## LPG 18:1

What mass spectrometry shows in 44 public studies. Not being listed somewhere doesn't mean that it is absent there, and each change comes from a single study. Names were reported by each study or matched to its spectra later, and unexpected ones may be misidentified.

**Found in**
  liver (Mus musculus) — 7 studies
  cerebral cortex (Mus musculus) — 3 studies
  HEK293 cells (Homo sapiens) — 2 studies
  liver (Homo sapiens) — 2 studies
  blood plasma (Homo sapiens) — 2 studies
  iPSC-derived microglia (Homo sapiens) — 2 studies
  brain (Mus musculus) — 2 studies
  feces (Mus musculus) — 2 studies
  small intestine contents (Mus musculus) — 2 studies
  basal ganglia (Mus musculus) — 2 studies
  cerebellum (Mus musculus) — 2 studies
  hippocampus (Mus musculus) — 2 studies
  hypothalamus (Mus musculus) — 2 studies
  medulla (Mus musculus) — 2 studies
  midbrain (Mus musculus) — 2 studies
  olfactory bulb (Mus musculus) — 2 studies
  pons (Mus musculus) — 2 studies
  thalamus (Mus musculus) — 2 studies
  leaf (Arabidopsis thaliana) — 1 study
  root (Arabidopsis thaliana) — 1 study
  17CM98 cells (Canis lupus familiaris) — 1 study
  Abram cells (Canis lupus familiaris) — 1 study
  Angus cells (Canis lupus familiaris) — 1 study
  Bliley cells (Canis lupus familiaris) — 1 study
  C2 cells (Canis lupus familiaris) — 1 study
  CML10C2 cells (Canis lupus familiaris) — 1 study
  CML6M cells (Canis lupus familiaris) — 1 study
  CMT12 cells (Canis lupus familiaris) — 1 study
  CMT27 cells (Canis lupus familiaris) — 1 study
  CTAC cells (Canis lupus familiaris) — 1 study
  Cindy-HSA cells (Canis lupus familiaris) — 1 study
  D17 cells (Canis lupus familiaris) — 1 study
  DH82 cells (Canis lupus familiaris) — 1 study
  Den-HSA cells (Canis lupus familiaris) — 1 study
  Gracie cells (Canis lupus familiaris) — 1 study
  HMPOS cells (Canis lupus familiaris) — 1 study
  Jones cells (Canis lupus familiaris) — 1 study
  Kinsey cells (Canis lupus familiaris) — 1 study
  McKinley cells (Canis lupus familiaris) — 1 study
  Moresco cells (Canis lupus familiaris) — 1 study
  Nike cells (Canis lupus familiaris) — 1 study
  OS24 cells (Canis lupus familiaris) — 1 study
  OSA8 cells (Canis lupus familiaris) — 1 study
  PARKS cells (Canis lupus familiaris) — 1 study
  SB cells (Canis lupus familiaris) — 1 study
  STSA-1 cells (Canis lupus familiaris) — 1 study
  Tyler1 cells (Canis lupus familiaris) — 1 study
  Tyler2 cells (Canis lupus familiaris) — 1 study
  Yamane cells (Canis lupus familiaris) — 1 study
  skeletal muscle (Danio rerio) — 1 study
  tongue (Homo sapiens) — 1 study
  brain organoids (Homo sapiens) — 1 study
  intestinal lumen (Homo sapiens) — 1 study
  stool (Homo sapiens) — 1 study
  A549 cells (Homo sapiens) — 1 study
  A549 cells (Homo sapiens with Rickettsia parkeri) — 1 study
  feces (Homo sapiens) — 1 study
  monocytes (Homo sapiens) — 1 study
  HAP1 cells (Homo sapiens) — 1 study
  Hep3B cells (Homo sapiens) — 1 study
  RCC4 cells (Homo sapiens) — 1 study
  liver (Macaca fascicularis) — 1 study
  blood serum (Macaca fascicularis) — 1 study
  hepatic portal vein serum (Macaca fascicularis) — 1 study
  brain (Mesocricetus auratus) — 1 study
  heart (Mus musculus) — 1 study
  adrenal gland (Mus musculus) — 1 study
  brown adipose tissue (Mus musculus) — 1 study
  epididymal adipose tissue (Mus musculus) — 1 study
  skeletal muscle (Mus musculus) — 1 study
  blood plasma (Mus musculus) — 1 study
  ear skin (Mus musculus) — 1 study
  cecal contents (Mus musculus) — 1 study
  cecal contents (Mus musculus with Eggerthella lenta) — 1 study
  large intestine contents (Mus musculus) — 1 study
  large intestine contents (Mus musculus with Eggerthella lenta) — 1 study
  small intestine contents (Mus musculus with Eggerthella lenta) — 1 study
  Neuro2A cells (Mus musculus) — 1 study
  colon (Mus musculus) — 1 study
  liver tumor (Mus musculus) — 1 study
  microglia (Mus musculus) — 1 study
  cortex (Mus musculus) — 1 study
  cultured cells (Mycoplasma mycoides) — 1 study
  optic tectum (Xenopus laevis) — 1 study

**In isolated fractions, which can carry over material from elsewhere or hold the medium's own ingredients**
  corpus luteum, lipid droplets (Bos taurus) — 1 study
  heart, mitochondria (Mus musculus) — 1 study
  skeletal muscle, mitochondria (Mus musculus) — 1 study

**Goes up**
  aged (112 weeks) vs young (8 weeks), in cerebral cortex of male C57BL/6J mice: 1.5-fold (n=5)
  high-fat diet vs low-fat diet, in wild type, in colon of female mice: 2-fold (n=8)
  Fads2 knockout vs wild type, in liver of 8-10 week old male C57BL/6J mice: 2-fold (n=3)
  aged (112 weeks) vs young (8 weeks), in liver of male C57BL/6J mice: 1.5-fold (n=5)

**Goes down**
  GBA1 knockout vs wild type, in human iPSC-derived microglia-like cells (iMG): 2.6-fold (n=3)
  cirrhosis vs normal liver, in liver biopsies from human patients: 1.6-fold (n=20)